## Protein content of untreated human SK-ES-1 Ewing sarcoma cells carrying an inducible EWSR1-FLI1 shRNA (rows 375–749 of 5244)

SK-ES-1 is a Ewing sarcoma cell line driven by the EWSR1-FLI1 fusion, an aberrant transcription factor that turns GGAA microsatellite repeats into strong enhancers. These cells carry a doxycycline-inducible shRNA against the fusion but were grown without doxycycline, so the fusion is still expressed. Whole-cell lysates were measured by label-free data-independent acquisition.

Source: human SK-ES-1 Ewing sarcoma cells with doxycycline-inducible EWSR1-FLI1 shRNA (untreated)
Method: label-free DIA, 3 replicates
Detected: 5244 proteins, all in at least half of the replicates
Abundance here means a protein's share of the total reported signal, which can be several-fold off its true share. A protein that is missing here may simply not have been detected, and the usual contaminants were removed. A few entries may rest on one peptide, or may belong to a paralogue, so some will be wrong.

rank,gene_name,protein,abundance (ppm)
375,EIF3E,Eukaryotic translation initiation factor 3 subunit E,540
376,RPL19,Large ribosomal subunit protein eL19,540
377,CDK1,Cyclin-dependent kinase 1,540
378,RRM1,Ribonucleoside-diphosphate reductase large subunit,540
379,IPO7,Importin-7,540
380,HSD17B10,3-hydroxyacyl-CoA dehydrogenase type-2,540
381,IDH2,"Isocitrate dehydrogenase [NADP], mitochondrial",530
382,BTF3,Transcription factor BTF3,530
383,ANXA1,Annexin A1,530
384,CAPRIN1,Caprin-1,530
385,RSBN1L,Lysine-specific demethylase RSBN1L,530
386,COPB2,Coatomer subunit beta',520
387,COPB1,Coatomer subunit beta,520
388,SF3B2,Splicing factor 3B subunit 2,520
389,UQCRC1,"Cytochrome b-c1 complex subunit 1, mitochondrial",520
390,DNM1L,Dynamin-1-like protein,520
391,SCCPDH,Saccharopine dehydrogenase-like oxidoreductase,510
392,SRRM2,Serine/arginine repetitive matrix protein 2,510
393,AARS1,"Alanine--tRNA ligase, cytoplasmic",510
394,SF3A1,Splicing factor 3A subunit 1,510
395,CRIP2,Cysteine-rich protein 2,510
396,DDX46,Probable ATP-dependent RNA helicase DDX46,510
397,AK2,"Adenylate kinase 2, mitochondrial",510
398,NOP56,Nucleolar protein 56,510
399,DDX39B,Spliceosome RNA helicase DDX39B,500
400,ALDH18A1,Delta-1-pyrroline-5-carboxylate synthase,500
401,RUVBL2,RuvB-like 2,500
402,PSMC4,26S proteasome regulatory subunit 6B,500
403,EIF3G,Eukaryotic translation initiation factor 3 subunit G,500
404,YWHAH,14-3-3 protein eta,500
405,ANXA2,Annexin A2,500
406,GFPT1,Glutamine--fructose-6-phosphate aminotransferase [isomerizing] 1,490
407,UGGT1,UDP-glucose:glycoprotein glucosyltransferase 1,490
408,PGLS,6-phosphogluconolactonase,490
409,FUS,RNA-binding protein FUS,490
410,ALDH9A1,4-trimethylaminobutyraldehyde dehydrogenase,490
411,DDX6,Probable ATP-dependent RNA helicase DDX6,490
412,LONP1,"Lon protease homolog, mitochondrial",490
413,OLA1,Obg-like ATPase 1,490
414,ESD,S-formylglutathione hydrolase,490
415,PSMD1,26S proteasome non-ATPase regulatory subunit 1,490
416,TUBB8,Tubulin beta-8 chain,490
417,UBA2,SUMO-activating enzyme subunit 2,490
418,PREX1,"Phosphatidylinositol 3,4,5-trisphosphate-dependent Rac exchanger 1 protein",490
419,RPA1,Replication protein A 70 kDa DNA-binding subunit,490
420,RTCB,RNA-splicing ligase RtcB homolog,480
421,URB1,Nucleolar pre-ribosomal-associated protein 1,480
422,PSMA2,Proteasome subunit alpha type-2,480
423,TES,Testin,480
424,OTUD6B,Deubiquitinase OTUD6B,480
425,HNRNPUL1,Heterogeneous nuclear ribonucleoprotein U-like protein 1,480
426,NXF1,Nuclear RNA export factor 1,480
427,RPS20,Small ribosomal subunit protein uS10,480
428,IGF2R,Cation-independent mannose-6-phosphate receptor,470
429,TFRC,Transferrin receptor protein 1,470
430,SLC25A4,ADP/ATP translocase 1,470
431,AHSA1,Activator of 90 kDa heat shock protein ATPase homolog 1,470
432,SMC4,Structural maintenance of chromosomes protein 4,470
433,KHDRBS1,"KH domain-containing, RNA-binding, signal transduction-associated protein 1",470
434,ATP1A1,Sodium/potassium-transporting ATPase subunit alpha-1,460
435,HDGF,Hepatoma-derived growth factor,460
436,LARP1,La-related protein 1,460
437,VPS13A,Intermembrane lipid transfer protein VPS13A,460
438,PTMA,Prothymosin alpha,460
439,TUBA8,Tubulin alpha-8 chain,460
440,SNRPA,U1 small nuclear ribonucleoprotein A,450
441,DECR1,"2,4-dienoyl-CoA reductase [(3E)-enoyl-CoA-producing], mitochondrial",450
442,LMAN1,Protein ERGIC-53,450
443,RPLP1,Large ribosomal subunit protein P1,450
444,CYRIB,CYFIP-related Rac1 interactor B,440
445,HADH,"Hydroxyacyl-coenzyme A dehydrogenase, mitochondrial",440
446,NME1,Nucleoside diphosphate kinase A,440
447,USP14,Ubiquitin carboxyl-terminal hydrolase 14,440
448,EIF2S1,Eukaryotic translation initiation factor 2 subunit 1,440
449,HMGB1,High mobility group protein B1,440
450,TTN,Titin,440
451,RPL21,Large ribosomal subunit protein eL21,440
452,TUBB4B,Tubulin beta-4B chain,440
453,RPL36,Large ribosomal subunit protein eL36,440
454,NAA15,"N-alpha-acetyltransferase 15, NatA auxiliary subunit",440
455,IDH1,Isocitrate dehydrogenase [NADP] cytoplasmic,440
456,HYOU1,Hypoxia up-regulated protein 1,430
457,TUBB6,Tubulin beta-6 chain,430
458,FLNB,Filamin-B,430
459,PSMD3,26S proteasome non-ATPase regulatory subunit 3,430
460,ANP32B,Acidic leucine-rich nuclear phosphoprotein 32 family member B,430
461,RPS10,Small ribosomal subunit protein eS10,430
462,HMGB2,High mobility group protein B2,430
463,PRMT5,Protein arginine N-methyltransferase 5,430
464,FUBP3,Far upstream element-binding protein 3,420
465,H3-3A,Histone H3.3,420
466,SYNE1,Nesprin-1,420
467,FBL,rRNA 2'-O-methyltransferase fibrillarin,420
468,RSL1D1,Ribosomal L1 domain-containing protein 1,420
469,WDR1,WD repeat-containing protein 1,420
470,FARSB,Phenylalanine--tRNA ligase beta subunit,420
471,EIF3I,Eukaryotic translation initiation factor 3 subunit I,420
472,BCAP31,B-cell receptor-associated protein 31,410
473,EIF5B,Eukaryotic translation initiation factor 5B,410
474,BSG,Basigin,410
475,UPF1,Regulator of nonsense transcripts 1,410
476,KIF5B,Kinesin-1 heavy chain,410
477,UQCRC2,"Cytochrome b-c1 complex subunit 2, mitochondrial",410
478,VDAC3,Non-selective voltage-gated ion channel VDAC3,410
479,PRMT1,Protein arginine N-methyltransferase 1,410
480,RPL35,Large ribosomal subunit protein uL29,410
481,RAB7A,Ras-related protein Rab-7a,410
482,ADH5,Alcohol dehydrogenase class-3,410
483,DNAJB1,DnaJ homolog subfamily B member 1,410
484,LMNB2,Lamin-B2,400
485,MSH2,DNA mismatch repair protein Msh2,400
486,SNRPE,Small nuclear ribonucleoprotein E,400
487,FLNC,Filamin-C,400
488,RPL32,Large ribosomal subunit protein eL32,400
489,UTRN,Utrophin,400
490,PSMA5,Proteasome subunit alpha type-5,400
491,GSTO1,Glutathione S-transferase omega-1,400
492,H3C1,Histone H3.1,400
493,MSH6,DNA mismatch repair protein Msh6,400
494,RBBP7,Histone-binding protein RBBP7,400
495,RPL35A,Large ribosomal subunit protein eL33,400
496,PSMA6,Proteasome subunit alpha type-6,400
497,CSRP1,Cysteine and glycine-rich protein 1,390
498,NCBP1,Nuclear cap-binding protein subunit 1,390
499,ETF1,Eukaryotic peptide chain release factor subunit 1,390
500,ALDH7A1,Alpha-aminoadipic semialdehyde dehydrogenase,390
501,IARS2,"Isoleucine--tRNA ligase, mitochondrial",390
502,PDHB,"Pyruvate dehydrogenase E1 component subunit beta, mitochondrial",390
503,EIF4B,Eukaryotic translation initiation factor 4B,390
504,MRPL16,Large ribosomal subunit protein uL16m,390
505,THRAP3,Thyroid hormone receptor-associated protein 3,390
506,RPL28,Large ribosomal subunit protein eL28,390
507,MTDH,Protein LYRIC,380
508,SAE1,SUMO-activating enzyme subunit 1,380
509,PSMC1,26S proteasome regulatory subunit 4,380
510,RPL24,Large ribosomal subunit protein eL24,380
511,RPLP0,Large ribosomal subunit protein uL10,380
512,EIF3L,Eukaryotic translation initiation factor 3 subunit L,380
513,EIF4H,Eukaryotic translation initiation factor 4H,380
514,DNAJA1,DnaJ homolog subfamily A member 1,380
515,HADHB,"Trifunctional enzyme subunit beta, mitochondrial",380
516,EIF2S2,Eukaryotic translation initiation factor 2 subunit 2,380
517,MAPT,Microtubule-associated protein tau,370
518,SEPTIN2,Septin-2,370
519,PSMC5,26S proteasome regulatory subunit 8,370
520,TARS1,"Threonine--tRNA ligase 1, cytoplasmic",370
521,EIF6,Eukaryotic translation initiation factor 6,370
522,TALDO1,Transaldolase,370
523,NOP58,Nucleolar protein 58,370
524,RHOT1,Mitochondrial Rho GTPase 1,370
525,HNRNPDL,Heterogeneous nuclear ribonucleoprotein D-like,370
526,MAP4,Microtubule-associated protein 4,370
527,CD99,CD99 antigen,370
528,NSF,Vesicle-fusing ATPase,370
529,ACTR2,Actin-related protein 2,360
530,CALU,Calumenin,360
531,TRIM4,E3 ubiquitin-protein ligase TRIM4,360
532,STAU1,Double-stranded RNA-binding protein Staufen homolog 1,360
533,NPEPPS,Puromycin-sensitive aminopeptidase,360
534,ACTN1,Alpha-actinin-1,360
535,SUPT6H,Transcription elongation factor SPT6,360
536,TXNL1,Thioredoxin-like protein 1,360
537,ATXN10,Ataxin-10,360
538,BUB3,Mitotic checkpoint protein BUB3,360
539,MYBBP1A,Myb-binding protein 1A,360
540,PSMB1,Proteasome subunit beta type-1,360
541,SEC31A,Protein transport protein Sec31A,360
542,SRSF7,Serine/arginine-rich splicing factor 7,360
543,STOML2,"Stomatin-like protein 2, mitochondrial",360
544,RPL38,Large ribosomal subunit protein eL38,360
545,RBM8A,RNA-binding protein 8A,350
546,TPM3,Tropomyosin alpha-3 chain,350
547,SART3,"Spliceosome associated factor 3, U4/U6 recycling protein",350
548,TOP1,DNA topoisomerase 1,350
549,RANGAP1,Ran GTPase-activating protein 1,350
550,MINPP1,Multiple inositol polyphosphate phosphatase 1,350
551,MIF,Macrophage migration inhibitory factor,350
552,LMBRD1,Lysosomal cobalamin transport escort protein LMBD1,350
553,COPG1,Coatomer subunit gamma-1,350
554,BAZ1B,Tyrosine-protein kinase BAZ1B,350
555,EIF3F,Eukaryotic translation initiation factor 3 subunit F,340
556,DDX23,Probable ATP-dependent RNA helicase DDX23,340
557,ACTA1,"Actin, alpha skeletal muscle",340
558,GTF3C4,General transcription factor 3C polypeptide 4,340
559,SURF4,Surfeit locus protein 4,340
560,ACTR3,Actin-related protein 3,340
561,SAC3D1,SAC3 domain-containing protein 1,340
562,TARDBP,TAR DNA-binding protein 43,340
563,GLRX3,Glutaredoxin-3,340
564,XRN2,5'-3' exoribonuclease 2,340
565,SRSF3,Serine/arginine-rich splicing factor 3,340
566,RPS24,Small ribosomal subunit protein eS24,340
567,TRA2B,Transformer-2 protein homolog beta,340
568,CKAP5,Cytoskeleton-associated protein 5,340
569,NUMA1,Nuclear mitotic apparatus protein 1,340
570,SNRNP70,U1 small nuclear ribonucleoprotein 70 kDa,340
571,LRRFIP2,Leucine-rich repeat flightless-interacting protein 2,340
572,GNB1,Guanine nucleotide-binding protein G(I)/G(S)/G(T) subunit beta-1,330
573,ATM,Serine-protein kinase ATM,330
574,SEC22B,Vesicle-trafficking protein SEC22b,330
575,USP7,Ubiquitin carboxyl-terminal hydrolase 7,330
576,PDCD6IP,Programmed cell death 6-interacting protein,330
577,MARCKS,Myristoylated alanine-rich C-kinase substrate,330
578,EIF3H,Eukaryotic translation initiation factor 3 subunit H,330
579,ARHGAP17,Rho GTPase-activating protein 17,330
580,SF1,Splicing factor 1,330
581,BASP1,Brain acid soluble protein 1,330
582,STMN1,Stathmin,330
583,NUP93,Nuclear pore complex protein Nup93,330
584,MTA2,Metastasis-associated protein MTA2,330
585,NSUN2,RNA cytosine C(5)-methyltransferase NSUN2,320
586,SEPTIN7,Septin-7,320
587,RBM14,RNA-binding protein 14,320
588,SRP14,Signal recognition particle 14 kDa protein,320
589,CTSB,Cathepsin B,320
590,KMT2D,Histone-lysine N-methyltransferase 2D,320
591,ELAVL1,ELAV-like protein 1,320
592,USO1,General vesicular transport factor p115,320
593,HNRNPAB,Heterogeneous nuclear ribonucleoprotein A/B,320
594,EZR,Ezrin,320
595,RPL29,Large ribosomal subunit protein eL29,320
596,TXNRD1,"Thioredoxin reductase 1, cytoplasmic",320
597,NOL11,Nucleolar protein 11,320
598,DDX42,ATP-dependent RNA helicase DDX42,320
599,EEF1A2,Elongation factor 1-alpha 2,320
600,FAU,Ubiquitin-like FUBI-ribosomal protein eS30 fusion protein,320
601,FNDC3A,Fibronectin type-III domain-containing protein 3A,320
602,SNRPD1,Small nuclear ribonucleoprotein Sm D1,320
603,FDPS,Farnesyl pyrophosphate synthase,310
604,LAP3,Cytosol aminopeptidase,310
605,IPO4,Importin-4,310
606,PSMA4,Proteasome subunit alpha type-4,310
607,FXR1,RNA-binding protein FXR1,310
608,SMC2,Structural maintenance of chromosomes protein 2,310
609,CHD6,Chromodomain-helicase-DNA-binding protein 6,310
610,HIP1R,Huntingtin-interacting protein 1-related protein,310
611,RCC1,Regulator of chromosome condensation,310
612,PSMD12,26S proteasome non-ATPase regulatory subunit 12,310
613,CKAP4,Cytoskeleton-associated protein 4,310
614,DGAT1,Diacylglycerol O-acyltransferase 1,310
615,TCOF1,Treacle protein,310
616,ADAR,Double-stranded RNA-specific adenosine deaminase,310
617,TRAPPC12,Trafficking protein particle complex subunit 12,310
618,RPLP2,Large ribosomal subunit protein P2,310
619,ATP5F1C,"ATP synthase F(1) complex subunit gamma, mitochondrial",310
620,API5,Apoptosis inhibitor 5,310
621,LRP1,Prolow-density lipoprotein receptor-related protein 1,310
622,MGST3,"Glutathione S-transferase 3, mitochondrial",310
623,OTUB1,Ubiquitin thioesterase OTUB1,310
624,CDC5L,Cell division cycle 5-like protein,310
625,TMPO,"Lamina-associated polypeptide 2, isoform alpha",310
626,EIF3M,Eukaryotic translation initiation factor 3 subunit M,300
627,SDHA,"Succinate dehydrogenase [ubiquinone] flavoprotein subunit, mitochondrial",300
628,DYNLL1,"Dynein light chain 1, cytoplasmic",300
629,ESYT1,Extended synaptotagmin-1,300
630,ZMYND8,MYND-type zinc finger-containing chromatin reader ZMYND8,300
631,PSMD11,26S proteasome non-ATPase regulatory subunit 11,300
632,BLTP3A,Bridge-like lipid transfer protein family member 3A,300
633,SUGT1,Protein SGT1 homolog,300
634,FARSA,Phenylalanine--tRNA ligase alpha subunit,300
635,CLIP2,CAP-Gly domain-containing linker protein 2,300
636,HNRNPH3,Heterogeneous nuclear ribonucleoprotein H3,300
637,DBR1,Lariat debranching enzyme,300
638,CYC1,"Cytochrome c1, heme protein, mitochondrial",300
639,H3C15,Histone H3.2,300
640,ECHS1,"Enoyl-CoA hydratase, mitochondrial",300
641,PDHA1,"Pyruvate dehydrogenase E1 component subunit alpha, somatic form, mitochondrial",300
642,MRTO4,mRNA turnover protein 4 homolog,290
643,REM1,GTP-binding protein REM 1,290
644,AKR1A1,Aldo-keto reductase family 1 member A1,290
645,FYN,Tyrosine-protein kinase Fyn,290
646,PSMD13,26S proteasome non-ATPase regulatory subunit 13,290
647,UBAP2L,Ubiquitin-associated protein 2-like,290
648,SARS1,"Serine--tRNA ligase, cytoplasmic",290
649,SF3A3,Splicing factor 3A subunit 3,290
650,ECPAS,Proteasome adapter and scaffold protein ECM29,290
651,ARHGEF1,Rho guanine nucleotide exchange factor 1,290
652,CYB5R3,NADH-cytochrome b5 reductase 3,290
653,PFKM,"ATP-dependent 6-phosphofructokinase, muscle type",290
654,EMD,Emerin,290
655,ACAA2,"3-ketoacyl-CoA thiolase, mitochondrial",290
656,GTPBP4,GTP-binding protein 4,290
657,ACAT2,"Acetyl-CoA acetyltransferase, cytosolic",290
658,IGF2BP3,Insulin-like growth factor 2 mRNA-binding protein 3,290
659,UBE2N,Ubiquitin-conjugating enzyme E2 N,290
660,TFG,Protein TFG,290
661,KARS1,Lysine--tRNA ligase,290
662,PDCD11,Protein RRP5 homolog,280
663,HP1BP3,Heterochromatin protein 1-binding protein 3,280
664,GSTM2,Glutathione S-transferase Mu 2,280
665,RIPOR1,Rho family-interacting cell polarization regulator 1,280
666,PPM1G,Protein phosphatase 1G,280
667,U2SURP,U2 snRNP-associated SURP motif-containing protein,280
668,HCFC1,Host cell factor 1,280
669,VPS35,Vacuolar protein sorting-associated protein 35,280
670,BOP1,Ribosome biogenesis protein BOP1,280
671,XPO5,Exportin-5,280
672,SMC1A,Structural maintenance of chromosomes protein 1A,280
673,CALM1,Calmodulin,280
674,RBM46,Probable RNA-binding protein 46,280
675,FKBP3,Peptidyl-prolyl cis-trans isomerase FKBP3,280
676,FAM91A1,Protein FAM91A1,280
677,NOP2,28S rRNA (cytosine(4447)-C(5))-methyltransferase,270
678,CDC37,Hsp90 co-chaperone Cdc37,270
679,NAXE,NAD(P)H-hydrate epimerase,270
680,CHD4,Chromodomain-helicase-DNA-binding protein 4,270
681,RNPEP,Aminopeptidase B,270
682,MKI67,Proliferation marker protein Ki-67,270
683,CARS2,"Probable cysteine--tRNA ligase, mitochondrial",270
684,AKAP9,A-kinase anchor protein 9,270
685,DLST,"Dihydrolipoyllysine-residue succinyltransferase component of 2-oxoglutarate dehydrogenase complex, mitochondrial",270
686,UAP1,UDP-N-acetylhexosamine pyrophosphorylase,270
687,PRDX5,"Peroxiredoxin-5, mitochondrial",270
688,YME1L1,ATP-dependent zinc metalloprotease YME1L1,270
689,PSMB2,Proteasome subunit beta type-2,270
690,AIFM1,"Apoptosis-inducing factor 1, mitochondrial",270
691,PLD3,5'-3' exonuclease PLD3,270
692,PGAM5,"Serine/threonine-protein phosphatase PGAM5, mitochondrial",270
693,SNRNP40,U5 small nuclear ribonucleoprotein 40 kDa protein,270
694,LUC7L2,Putative RNA-binding protein Luc7-like 2,270
695,PPHLN1,Periphilin-1,270
696,UBE2I,SUMO-conjugating enzyme UBC9,270
697,ATP5PO,"ATP synthase peripheral stalk subunit OSCP, mitochondrial",270
698,MAN2C1,Alpha-mannosidase 2C1,270
699,MACROH2A1,Core histone macro-H2A.1,270
700,TPP2,Tripeptidyl-peptidase 2,260
701,NUP62,Nuclear pore glycoprotein p62,260
702,AIMP1,Aminoacyl tRNA synthase complex-interacting multifunctional protein 1,260
703,UMPS,Uridine 5'-monophosphate synthase,260
704,HSPE1,"10 kDa heat shock protein, mitochondrial",260
705,CNN2,Calponin-2,260
706,NDUFS1,"NADH-ubiquinone oxidoreductase 75 kDa subunit, mitochondrial",260
707,PSMD8,26S proteasome non-ATPase regulatory subunit 8,260
708,GEMIN5,Gem-associated protein 5,260
709,FEN1,Flap endonuclease 1,260
710,GLG1,Golgi apparatus protein 1,260
711,CDC42,Cell division control protein 42 homolog,260
712,AK3,"GTP:AMP phosphotransferase AK3, mitochondrial",260
713,ELP1,Elongator complex protein 1,260
714,ZC3H15,Zinc finger CCCH domain-containing protein 15,260
715,PSMB5,Proteasome subunit beta type-5,260
716,DYNC2H1,Cytoplasmic dynein 2 heavy chain 1,260
717,BTF3L4,Transcription factor BTF3 homolog 4,260
718,G3BP2,Ras GTPase-activating protein-binding protein 2,260
719,NUP155,Nuclear pore complex protein Nup155,260
720,MACROH2A2,Core histone macro-H2A.2,250
721,GET3,ATPase GET3,250
722,ISYNA1,Inositol-3-phosphate synthase 1,250
723,FNBP1,Formin-binding protein 1,250
724,FECH,"Ferrochelatase, mitochondrial",250
725,WARS1,"Tryptophan--tRNA ligase, cytoplasmic",250
726,DHCR24,Delta(24)-sterol reductase,250
727,CCAR1,Cell division cycle and apoptosis regulator protein 1,250
728,IPO9,Importin-9,250
729,CEP135,Centrosomal protein of 135 kDa,250
730,BAG6,Large proline-rich protein BAG6,250
731,TPM4,Tropomyosin alpha-4 chain,250
732,NNT,"NAD(P) transhydrogenase, mitochondrial",250
733,TTLL12,Tubulin--tyrosine ligase-like protein 12,250
734,ELP3,Elongator complex protein 3,250
735,GSR,"Glutathione reductase, mitochondrial",250
736,PSMB4,Proteasome subunit beta type-4,250
737,GINS1,DNA replication complex GINS protein PSF1,250
738,EMC1,ER membrane protein complex subunit 1,250
739,DDX3X,ATP-dependent RNA helicase DDX3X,250
740,NUP205,Nuclear pore complex protein Nup205,250
741,ARF4,ADP-ribosylation factor 4,240
742,LETM1,Mitochondrial proton/calcium exchanger protein,240
743,SYNE2,Nesprin-2,240
744,ALDOC,Fructose-bisphosphate aldolase C,240
745,THOP1,Thimet oligopeptidase,240
746,ARPC2,Actin-related protein 2/3 complex subunit 2,240
747,RBM12,RNA-binding protein 12,240
748,MMS22L,Protein MMS22-like,240
749,FCGRT,IgG receptor FcRn large subunit p51,240